## VIPP1-TurboID proximity labeling with added biotin in Chlamydomonas reinhardtii under ambient conditions

To boost labeling, Chlamydomonas UVM4 cells expressing a VIPP1-TurboID fusion were supplied with 1 mM biotin for four hours before harvest. VIPP1 is a chloroplast protein that forms membrane-associated assemblies and is needed for thylakoid biogenesis and membrane stress responses. Biotinylated proteins were captured on streptavidin and compared with identically treated chloroplast mCherry-TurboID lines.

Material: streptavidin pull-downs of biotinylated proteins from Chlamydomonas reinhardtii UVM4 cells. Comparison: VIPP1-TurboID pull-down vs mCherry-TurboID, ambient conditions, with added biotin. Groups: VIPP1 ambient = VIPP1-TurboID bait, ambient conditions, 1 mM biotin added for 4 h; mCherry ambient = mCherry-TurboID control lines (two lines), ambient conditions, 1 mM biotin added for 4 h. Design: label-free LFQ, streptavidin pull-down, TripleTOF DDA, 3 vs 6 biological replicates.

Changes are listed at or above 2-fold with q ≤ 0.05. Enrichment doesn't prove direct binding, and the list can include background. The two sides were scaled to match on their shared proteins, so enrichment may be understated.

Of 399 proteins compared, 10 were enriched.

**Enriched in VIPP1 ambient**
VIP1: 100x, 3/3 agree; CHLRE_05g245158v5 (ArsA/GET3 Anion-transporting ATPase-like domain-containing protein): 46x, 3/3 agree; CHLRE_06g250100v5 (Uncharacterized protein): 10x, 3/3 agree; CHLRE_05g247450v5 (Rhodanese domain-containing protein): 5.1x, 3/3 agree; CHLRE_09g393200v5 (Uncharacterized protein): 4.1x, 3/3 agree; CHLRE_01g004000v5 (Uncharacterized protein): 4.1x, 3/3 agree; CHLRE_13g570350v5 (ABC1 atypical kinase-like domain-containing protein): 2.9x, 3/3 agree; THI1 (Thiamine thiazole synthase, chloroplastic): 2.6x, 3/3 agree; CHLRE_07g325736v5 (Plastid lipid-associated protein/fibrillin conserved domain-containing protein): 2.5x, 3/3 agree; CHLRE_01g050950v5 (Geranylgeranyl diphosphate reductase, chloroplastic): 2.5x, 3/3 agree.

Besides the VIPP1 bait, enriched proteins include chloroplast enzymes such as thiamine thiazole synthase (THI1) and geranylgeranyl diphosphate reductase, a fibrillin-domain protein, an ABC1 atypical kinase, a rhodanese-domain protein and a GET3/ArsA-like ATPase. Isocitrate lyase shows the largest enrichment, although it is a glyoxylate-cycle enzyme not usually regarded as chloroplast-localized, so its proximity to VIPP1 warrants independent confirmation.